**Akkermansia muciniphila Uncharacterized phage-associated protein-like protein (Amuc_2017)**

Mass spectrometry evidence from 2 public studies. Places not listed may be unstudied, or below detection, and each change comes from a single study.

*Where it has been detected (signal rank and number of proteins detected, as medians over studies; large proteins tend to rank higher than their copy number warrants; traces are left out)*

cultured cells; #950 of 1500 (1 study)

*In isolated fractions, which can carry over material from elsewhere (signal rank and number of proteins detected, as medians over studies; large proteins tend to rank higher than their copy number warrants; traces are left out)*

cultured cells, extracellular vesicles; #300 of 1200 (1 study)

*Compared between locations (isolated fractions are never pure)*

secreted fractions of Akkermansia muciniphila culture medium; extracellular vesicles vs EV-free supernatant: 4-fold higher (n=3)